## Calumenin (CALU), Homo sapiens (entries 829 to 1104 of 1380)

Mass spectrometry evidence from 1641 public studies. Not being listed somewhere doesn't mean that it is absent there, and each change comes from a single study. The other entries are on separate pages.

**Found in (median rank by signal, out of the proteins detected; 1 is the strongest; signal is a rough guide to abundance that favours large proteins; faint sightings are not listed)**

* JJN-3 cells	rank 2700 of 8400 (1 study)
* mature monocyte-derived dendritic cells (Homo sapiens with human herpesvirus 1)	rank 1800 of 3800 (1 study)
* H4 neuroglioma cells	rank 1800 of 3500 (1 study)
* NUGC cells	rank 1400 of 2200 (1 study)
* CD8+ T cell clones	rank 1600 of 2800 (1 study)
* pelvis bone marrow	rank 2300 of 5500 (1 study)
* memory T cells	rank 2300 of 5500 (1 study)
* mature monocyte-derived dendritic cells (Homo sapiens with human herpesvirus 2)	rank 1900 of 3800 (1 study)
* OECM-1 cells	rank 2500 of 6700 (1 study)
* entorhinal cortex	rank 2200 of 4800 (1 study)
* monocyte-derived mature dendritic cells (Homo sapiens with Human alphaherpesvirus 1)	rank 2000 of 3900 (1 study)
* MUTZ-3 cells	rank 2000 of 4200 (1 study)
* cerebellum	rank 1900 of 3800 (3 studies, 1200 to 2500)
* kidney cortex	rank 2200 of 4600 (2 studies, 1500 to 2900)
* monocyte-derived mature dendritic cells (Homo sapiens with Human alphaherpesvirus 2)	rank 2000 of 3900 (1 study)
* occipital cortex	rank 2000 of 3800 (1 study)
* organotypic epidermis	rank 2700 of 6700 (1 study)
* pancreatic ductal adenocarcinoma xenograft (Homo sapiens with Mus musculus)	rank 1800 of 2800 (1 study)
* parietal cortex	rank 2100 of 3700 (1 study)
* temporal lobe	rank 2100 of 3800 (1 study)
* neutrophils	rank 2000 of 3200 (3 studies, 1600 to 2200)
* prostate tumor orthograft (Homo sapiens with Mus musculus)	rank 1900 of 3100 (1 study)
* induced regulatory T cells	rank 2000 of 3500 (1 study)
* brainstem	rank 2200 of 4000 (1 study)
* jejunal enterocytes	rank 2800 of 6200 (1 study)
* olfactory bulb	rank 2000 of 3000 (2 studies, 1800 to 2100)
* OCI-Ly1 cells	rank 3200 of 7900 (1 study)
* monocyte-derived mature dendritic cells	rank 2300 of 3900 (1 study)
* CD4+ CAR-T cells	rank 2600 of 5100 (1 study)
* temporal cortex	rank 2600 of 4800 (2 studies, 2000 to 3200)
* mature monocyte-derived dendritic cells	rank 2300 of 3800 (1 study)
* NCI-H660 cells	rank 3800 of 9500 (1 study)
* monocytes	rank 2400 of 3400 (2 studies, 2100 to 2700)
* naive T cells	rank 3000 of 5400 (1 study)
* kidney tubules	rank 2900 of 5000 (1 study)
* blood neutrophils	rank 2600 of 3800 (5 studies, 1900 to 2900)
* cervical squamous cell carcinoma cells	rank 4100 of 6300 (1 study)
* D283 Med cells	rank 6100 of 9600 (1 study)

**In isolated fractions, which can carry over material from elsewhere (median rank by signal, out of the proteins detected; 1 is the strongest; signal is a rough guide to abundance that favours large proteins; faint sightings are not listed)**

* mesenchymal stromal cells, extracellular vesicles	rank 11 of 2200 (1 study)
* SH-SY5Y cells, plasma membrane	rank 25 of 4600 (1 study)
* myotubes, culture medium	rank 24 of 2500 (1 study)
* PC-3 cells, membranes	rank 37 of 4600 (1 study)
* Kelly cells, plasma membrane	rank 35 of 3400 (1 study)
* HEK293T cells, REEP5-positive ER membrane vesicles	rank 37 of 3700 (1 study)
* IMR-5 cells, plasma membrane	rank 42 of 4500 (1 study)
* NLF cells, plasma membrane	rank 43 of 4300 (1 study)
* ARPE-19 cells, early endosomes	rank 35 of 2600 (1 study)
* mesenchymal stem cells, culture medium	rank 26 of 950 (1 study)
* SK-N-AS cells, plasma membrane	rank 58 of 4400 (1 study)
* retinal pigment epithelium, mitochondria-enriched fraction	rank 58 of 4100 (1 study)
* cancer-associated fibroblasts, culture medium	rank 43 of 2300 (2 studies, 37 to 49)
* fibroblasts, organelles (Homo sapiens with Murine respirovirus)	rank 79 of 6700 (1 study)
* retina, lysis buffer extract	rank 65 of 4400 (1 study)
* fibroblasts, organelles	rank 80 of 6700 (1 study)
* NB-EBC1 cells, plasma membrane	rank 71 of 5000 (1 study)
* KM12L4a cells, culture medium	rank 53 of 2700 (1 study)
* glioblastoma cells, mitochondria-associated membranes	rank 93 of 7500 (1 study)
* dermal fibroblasts, culture medium	rank 25 of 540 (3 studies, 11 to 66)
* NGP cells, plasma membrane	rank 84 of 5500 (1 study)
* SK-N-BE(2)-C cells, plasma membrane	rank 81 of 4900 (1 study)
* pancreatic ductal adenocarcinoma cells, secretome	rank 66 of 3100 (1 study)
* fibroblasts, mitochondria	rank 63 of 2300 (1 study)
* iPSC-derived cardiomyocytes, culture medium	rank 51 of 1500 (1 study)
* engineered vascular tissue, soluble extract	rank 120 of 8100 (1 study)
* SH-SY5Y cells, extracellular neuromelanin-like granules	rank 59 of 1900 (1 study)
* LS1034 cells, culture medium	rank 110 of 5700 (1 study)
* colorectal cancer organoids, culture medium	rank 87 of 3700 (1 study)
* HEK293F cells, microsomes	rank 86 of 3500 (1 study)
* ARPE-19 cells, late endosomes	rank 71 of 2400 (1 study)
* pancreatic stellate cells, culture medium	rank 68 of 2100 (1 study)
* fibroblasts, nucleus	rank 120 of 6600 (1 study)
* fibroblasts, nucleus (Homo sapiens with Murine respirovirus)	rank 130 of 6600 (1 study)
* retina, RIPA buffer extract	rank 110 of 4600 (1 study)
* MDA-MB-231 cells, membranes	rank 110 of 4300 (1 study)
* bone marrow mesenchymal stromal cells, culture medium	rank 56 of 1100 (2 studies, 48 to 64)
* stem cells from human exfoliated deciduous teeth, culture medium	rank 78 of 2100 (1 study)
* foreskin fibroblasts, cytoplasm	rank 140 of 5900 (1 study)
* K562 cells, mitochondria soluble fraction	rank 85 of 2200 (1 study)
* neuroblastoma xenograft, plasma membrane	rank 120 of 4300 (1 study)
* IMR-90 cells, soluble fraction	rank 160 of 7100 (1 study)
* BxPC-3 cells, culture medium	rank 96 of 2600 (1 study)
* fibroblasts, mitochondria-enriched membranes	rank 110 of 3100 (1 study)
* WI-26 fibroblasts, culture medium	rank 86 of 2000 (1 study)
* HEK293T cells, microsomes	rank 160 of 6400 (1 study)
* glioblastoma cells, culture medium	rank 96 of 2300 (2 studies, 41 to 150)
* BT-549 cells, extracellular vesicles	rank 21 of 110 (1 study)
* platelets, secretome	rank 90 of 1900 (1 study)
* placenta, culture medium	rank 41 of 360 (1 study)
* myeloma plasma cells, cell surface	rank 97 of 2000 (1 study)
* K562 cells, lysosomes	rank 130 of 3700 (1 study)
* SiHa cells, cytoplasm	rank 100 of 2200 (1 study)
* iPSC-derived astrocytes, culture medium	rank 130 of 3100 (1 study)
* NBL-S cells, plasma membrane	rank 160 of 4800 (1 study)
* N/TERT keratinocytes, cell surface	rank 130 of 2800 (1 study)
* 3D bone model, culture medium	rank 120 of 2300 (1 study)
* IMR-90 cells, lysosomes	rank 92 of 1300 (1 study)
* brain microvascular endothelial cells, culture medium	rank 100 of 1700 (1 study)
* trophectoderm stem cells, cell surface	rank 82 of 1000 (1 study)
* H1650 cells, culture medium	rank 70 of 730 (1 study)
* SH-SY5Y cells, cell surface	rank 130 of 2300 (1 study)
* ASC52telo cells, extracellular vesicles	rank 170 of 3700 (1 study)
* Huh7 cells, cytoplasm	rank 210 of 5700 (1 study)
* RPE1 cells, DNA-protein cross-links	rank 130 of 2200 (1 study)
* adipose-derived mesenchymal stromal cells, culture medium	rank 82 of 870 (4 studies, 55 to 110)
* HUVEC, culture medium	rank 160 of 3100 (1 study)
* A549 cells, early endosomes (Homo sapiens with Influenza A virus)	rank 240 of 7400 (1 study)
* dermal fibroblasts, microfibrils	rank 46 of 270 (1 study)
* HEK293T cells, SEC61b-positive ER membrane vesicles	rank 120 of 1700 (1 study)
* aorta, anion exchange early peak	rank 98 of 1200 (1 study)
* HBEC34-KT cells, culture medium	rank 110 of 1400 (1 study)
* HBEC3-KT cells, culture medium	rank 62 of 460 (1 study)
* platelet releasate, secreted proteins	rank 39 of 170 (1 study)
* Man-13 embryonic stem cells, culture medium	rank 140 of 2300 (1 study)
* adipocytes, culture medium	rank 120 of 1600 (1 study)
* blood vessel organoids, secretome	rank 69 of 510 (1 study)
* HEK293 cells, mitochondria	rank 170 of 3100 (6 studies, 120 to 1300)
* pancreatic cancer stem cells, culture medium	rank 120 of 1400 (1 study)
* HEK293 cells, soluble fraction	rank 200 of 4300 (1 study)
* SUIT-2 cells, culture medium	rank 140 of 1900 (1 study)
* vascular smooth muscle cells, extracellular vesicles	rank 150 of 2300 (2 studies, 81 to 230)
* dental pulp stem cells, culture medium	rank 160 of 2300 (1 study)
* colorectal cancer cell lines, culture medium	rank 220 of 4100 (1 study)
* pancreatic cancer cells, culture medium	rank 120 of 1300 (1 study)
* fibroblasts, culture medium	rank 110 of 970 (2 studies, 75 to 140)
* BEAS-2B cells, cytoplasm	rank 220 of 3800 (1 study)
* LN-308 cells, culture medium	rank 110 of 1100 (1 study)
* BJ fibroblasts, protein aggregates	rank 140 of 1500 (1 study)
* COLO 205 cells, culture medium	rank 170 of 2200 (1 study)
* Ewing sarcoma xenograft tumors, plasma membrane (Homo sapiens with Mus musculus)	rank 160 of 1800 (1 study)
* amniotic mesenchymal stem cells, culture medium	rank 120 of 970 (1 study)
* Caco-2 cells, culture medium	rank 170 of 2100 (2 studies, 130 to 210)
* stomach, ultrafiltrate below 10 kDa	rank 150 of 1700 (1 study)
* endothelial cell-pericyte junctions, cell-cell junctions	rank 94 of 630 (1 study)
* HCT116 cells, membranes	rank 240 of 3800 (1 study)
* HEK293T cells, lysosomes	rank 200 of 2700 (1 study)
* HF-TERT fibroblasts, cell surface (Homo sapiens with human cytomegalovirus)	rank 160 of 1700 (1 study)
* mesenchymal progenitors, culture medium	rank 54 of 190 (1 study)
* K562 cells, lysosomal insoluble fraction	rank 240 of 3600 (1 study)
* SW1573 cells, culture medium	rank 130 of 970 (1 study)
* LoVo cells, culture medium	rank 200 of 2100 (1 study)
* RKO cells, culture medium	rank 200 of 2200 (1 study)
* HCA2 fibroblasts, cytosol	rank 74 of 300 (1 study)
* U2OS cells, mitochondria	rank 200 of 2100 (1 study)
* RPMI 8226 cells, cell surface	rank 240 of 2900 (2 studies, 180 to 300)
* IMR-90 cells, culture medium	rank 74 of 270 (1 study)
* MIA PaCa-2 cells, soluble fraction	rank 200 of 2000 (1 study)
* H1975 cells, culture medium	rank 120 of 640 (1 study)
* adipose-derived mesenchymal stem cells, culture medium	rank 76 of 270 (1 study)
* lung cancer cell lines, culture medium	rank 310 of 4100 (1 study)
* HCC4011 cells, culture medium	rank 140 of 850 (1 study)
* iPSC-derived astrocytes, extracellular vesicles (Homo sapiens with JC polyomavirus)	rank 310 of 3600 (1 study)
* PANC-1 cells, culture medium	rank 200 of 1600 (3 studies, 150 to 250)
* endometrial stromal cells, culture medium	rank 130 of 620 (1 study)
* L363 cells, cell surface	rank 290 of 3000 (1 study)
* MDA-MB-231 cells, cytosol	rank 350 of 4200 (1 study)
* SW480 cells, culture medium	rank 330 of 3700 (2 studies, 280 to 380)
* bone marrow mesenchymal stem cells, culture medium	rank 150 of 760 (2 studies, 130 to 170)
* MIA PaCa-2 cells, culture medium	rank 280 of 2600 (2 studies, 210 to 350)
* blood plasma, extracellular vesicles	rank 230 of 1700 (2 studies, 200 to 260)
* 16HBE14o- cells, microvesicles	rank 350 of 3800 (1 study)
* pancreatic cancer cell lines, cell surface	rank 340 of 3600 (1 study)
* H1299 cells, nuclear inclusions	rank 330 of 3300 (1 study)
* K562 cells, mitochondria insoluble fraction	rank 300 of 2700 (1 study)
* plasma cells, cell surface	rank 340 of 3500 (1 study)
* KU812 cells, RNA-binding proteome	rank 220 of 1400 (1 study)
* keratinocytes, culture medium	rank 220 of 1400 (2 studies, 200 to 230)
* NB-19 cells, culture medium	rank 160 of 750 (1 study)
* fibroblasts, cytosol (Homo sapiens with Murine respirovirus)	rank 450 of 5900 (1 study)
* SUP-B15 cells, cell surface	rank 290 of 2300 (1 study)
* trophectoderm stem cells, extracellular vesicles	rank 280 of 2300 (1 study)
* H522 cells, culture medium	rank 210 of 1300 (1 study)
* Kelly cells, culture medium	rank 160 of 690 (1 study)
* A549 cells, late endosomes (Homo sapiens with Influenza A virus)	rank 520 of 7200 (1 study)
* K562 cells, NP-40-soluble fraction	rank 450 of 5400 (1 study)
* HCT116 cells, cytoplasm	rank 330 of 3000 (2 studies, 220 to 450)
* virions (Human betaherpesvirus 5 with Homo sapiens)	rank 290 of 2300 (2 studies, 140 to 450)
* TOM-1 cells, cell surface	rank 300 of 2300 (1 study)
* AMO-1 cells, cell surface	rank 320 of 2600 (3 studies, 200 to 520)
* HS-5 cells, culture medium	rank 280 of 1900 (1 study)
* umbilical vein endothelial cells, mitochondria (Homo sapiens with Acinetobacter baumannii)	rank 320 of 2600 (1 study)
* MCF10A cells, extracellular vesicles	rank 200 of 1000 (1 study)
* umbilical vein endothelial cells, mitochondria	rank 350 of 2900 (1 study)
* amniotic epithelial cells, culture medium	rank 190 of 890 (1 study)
* NCCIT cells, membranes	rank 380 of 3400 (1 study)
* fibroblasts, cytosol	rank 520 of 6100 (1 study)
* H2228 cells, culture medium	rank 240 of 1300 (1 study)
* fetal cortex cerebroids, cellular CHAPS-soluble fraction	rank 360 of 2700 (1 study)
* DOK cells, migrasomes	rank 330 of 2300 (1 study)
* C-33 A cells, cytoplasm	rank 340 of 2300 (1 study)
* carotid atherosclerotic plaque, extracellular vesicles	rank 220 of 980 (2 studies, 200 to 240)
* MM.1S cells, cell surface	rank 380 of 2900 (1 study)
* iPSC-derived astrocytes, extracellular vesicles	rank 430 of 3600 (1 study)
* pancreatic cancer cell lines, culture medium	rank 380 of 2900 (2 studies, 370 to 400)
* adipose-derived stem cells, culture medium	rank 190 of 700 (1 study)
* aortic valve, extracellular vesicles	rank 220 of 900 (1 study)
* trophectoderm stem cells, nanovesicles	rank 330 of 2100 (1 study)
* SH-SY5Y cells, mitochondria	rank 400 of 3000 (1 study)
* THP-1 cells, culture medium	rank 340 of 2000 (1 study)
* ascites, extracellular vesicles	rank 370 of 2400 (2 studies, 300 to 440)
* MCF7 cells, nucleus	rank 240 of 980 (1 study)
* HT-29 cells, culture medium	rank 360 of 2200 (1 study)
* HEK293T cells, extracellular vesicles	rank 450 of 3400 (2 studies, 300 to 600)
* adipocytes, mitochondria	rank 350 of 2000 (1 study)
* cancer-associated myofibroblasts, culture medium	rank 250 of 1000 (1 study)
* BJAB cells, cell surface	rank 240 of 940 (1 study)
* induced pluripotent stem cells, culture medium	rank 320 of 1600 (1 study)
* MDA-MB-231 cells, extracellular vesicles	rank 350 of 1900 (3 studies, 230 to 420)
* THP-1 macrophages, lipid droplets	rank 320 of 1600 (1 study)
* LAPC-4 cells, extracellular vesicles	rank 600 of 5600 (1 study)
* HEK293F cells, cytoplasm	rank 610 of 5700 (1 study)
* engineered vascular tissue, ECM-enriched extract (guanidine)	rank 720 of 7800 (1 study)
* H3255 cells, culture medium	rank 240 of 840 (1 study)
* HCC4006 cells, culture medium	rank 240 of 850 (1 study)
* HAP1 cells, mitochondria	rank 440 of 2700 (1 study)
* 1411H cells, culture medium	rank 260 of 990 (1 study)
* MDS-L cells, nucleus	rank 420 of 2400 (1 study)
* U2OS cells, mitochondrial membranes	rank 520 of 3600 (1 study)
* HD-MB03 cells, nucleus	rank 410 of 2200 (1 study)
* leukocyte- and platelet-rich fibrin, culture medium	rank 260 of 900 (1 study)
* breast cancer cell lines, culture medium	rank 340 of 1500 (1 study)
* liver, microsomes	rank 550 of 3800 (1 study)
* BV-173 cells, cell surface	rank 450 of 2500 (1 study)
* kidney organoids, cellular fraction	rank 580 of 4100 (1 study)
* nasal epithelial cells, mucus	rank 570 of 4000 (1 study)
* HCC4018 cells, culture medium	rank 350 of 1500 (1 study)
* HEK293 cells, cytosol	rank 550 of 3500 (1 study)
* cerebral cortex, microvessels	rank 720 of 6100 (1 study)
* MHCC97L cells, culture medium	rank 310 of 1100 (1 study)
* K562 cells, mitochondria	rank 530 of 3100 (1 study)
* blood plasma, depleted of abundant proteins	rank 520 of 3000 (3 studies, 210 to 870)
* SEM cells, cell surface	rank 470 of 2400 (1 study)
* H1703 cells, culture medium	rank 320 of 1100 (1 study)
* hippocampus, lysis buffer extract	rank 660 of 4300 (1 study)
* HPDE cells, culture medium	rank 440 of 2000 (1 study)
* MCF-7 cells, extracellular vesicles	rank 390 of 1500 (2 studies, 220 to 560)
* hippocampus, RIPA buffer extract	rank 650 of 4200 (1 study)
* breast fibroblasts, extracellular vesicles	rank 440 of 1900 (1 study)
* MDA-MB-231 cells, culture medium	rank 540 of 2800 (2 studies, 320 to 770)
* bronchial epithelial cells, mucus	rank 650 of 4000 (1 study)
* 16HBE14o- cells, microvesicles (Homo sapiens with Mycobacteroides abscessus)	rank 710 of 4500 (1 study)
* HEK293 cells, culture medium	rank 460 of 1900 (2 studies, 290 to 630)
* HEK293T cells, mitochondria	rank 560 of 2800 (2 studies, 280 to 840)
* bronchoalveolar lavage fluid, depleted of abundant proteins	rank 430 of 1700 (1 study)
* HEK293F cells, sucrose cushion pellet	rank 480 of 2000 (1 study)
* Huh7 cells, culture medium	rank 410 of 1400 (1 study)
* HNSCC cell lines, culture medium	rank 600 of 3000 (1 study)
* myoblasts, membranes	rank 610 of 3000 (1 study)
* Caco-2 cells, membranes	rank 590 of 2600 (1 study)
* ARH-77 cells, cell surface	rank 580 of 2500 (1 study)
* metastatic melanoma tissue, extracellular vesicles	rank 900 of 6000 (1 study)
* HCT116 cells, culture medium	rank 570 of 2400 (1 study)
* HEK293 cells, nucleoplasm	rank 720 of 3700 (2 studies, 540 to 900)
* aorta, anion exchange late peak	rank 480 of 1700 (1 study)
* liver, low-speed pellet	rank 710 of 3600 (1 study)
* lung adenocarcinoma cell lines, membranes	rank 580 of 2200 (1 study)
* U937 cells, culture medium	rank 580 of 2100 (1 study)
* HEK293 cells, exported nanoparticle-condensate complexes	rank 640 of 2500 (1 study)
* spinal cord, synaptoneurosomes	rank 970 of 5500 (1 study)
* virions (Zaire ebolavirus with Homo sapiens)	rank 780 of 3300 (1 study)
* kidney organoids, extracellular matrix	rank 860 of 3500 (1 study)
* EBV B lymphoblastoid cells, cell surface	rank 780 of 2700 (1 study)
* U2OS cells, mitochondria-enriched membranes	rank 930 of 3900 (1 study)
* induced pluripotent stem cells, mitochondria-enriched membranes	rank 880 of 3300 (1 study)
* foreskin fibroblasts, nucleus	rank 1000 of 4500 (1 study)
* HEK293F cells, cytosol	rank 840 of 2900 (1 study)
* RPE1 cells, chromatin	rank 1100 of 4600 (1 study)
* HCT116 cells, nucleus	rank 980 of 3500 (1 study)
* BEAS-2B cells, nucleus	rank 1000 of 3600 (1 study)
* rhabdomyosarcoma cells, membranes	rank 1200 of 4500 (1 study)
* cerebral cortex, synaptoneurosomes	rank 1400 of 5400 (1 study)

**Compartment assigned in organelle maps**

* endoplasmic reticulum	MRC-5 cells, fibroblasts, HFFF2 cells, U2OS cells, HEK293 cells, SGBS adipocytes, iNeurons, CFBE41o- cells, A549 cells

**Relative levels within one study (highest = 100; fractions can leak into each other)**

* central nervous system cancer cell lines 100, skin cancer cell lines 98, bone cancer cell lines 60, thyroid cancer cells 60, down to large intestine cancer cell lines 25
* hCMEC/D3 cells crude membranes 100, hCMEC/D3 cells plasma membrane 65, HBMEC/ciB cells crude membranes 59, HBMEC/ciB cells plasma membrane 39
* HCC1569 cells 100, BT-549 cells 84, SK-BR-3 cells 78, HCC1187 cells 71, down to LCC2 cells 39
* MDA-MB-157 cells 100, HCC1143 cells 86, HCC38 cells 82, SUM149PT cells 82, down to T47D cells 49
* SUM185PE cells 100, MDA-MB-231 cells 87, HCC1937 cells 72, BT-549 cells 71, down to MDA-MB-453 cells 40